Title: Lrrc19 Leucine-rich repeat-containing protein 19 in Rattus norvegicus

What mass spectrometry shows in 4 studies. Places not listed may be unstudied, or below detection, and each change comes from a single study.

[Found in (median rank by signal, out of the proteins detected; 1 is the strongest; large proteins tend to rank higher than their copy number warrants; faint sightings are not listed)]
• urine: #1100 of 1900 (1 study)
• kidney tubules: #2600 of 5900 (1 study)
• kidney: #3300 of 7300 (3 studies, 2600 to 3400)
• glomerulus: #3800 of 6200 (1 study)

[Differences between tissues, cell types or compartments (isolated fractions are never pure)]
• tubules vs glomeruli, after ex vivo perifusion — Rattus norvegicus — 2.3-fold higher (n=3)